TRIM28 – Tripartite motif containing 28 in Macaca fascicularis [A0A2K5WS04]

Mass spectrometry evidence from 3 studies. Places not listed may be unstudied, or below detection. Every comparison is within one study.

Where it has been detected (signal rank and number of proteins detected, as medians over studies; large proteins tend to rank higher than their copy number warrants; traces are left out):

cerebral cortex	rank 1600 of 5300 (1 study)
spinal cord	rank 1700 of 5200 (1 study)
sperm	rank 980 of 1500 (1 study)
liver	rank 2800 of 4300 (1 study)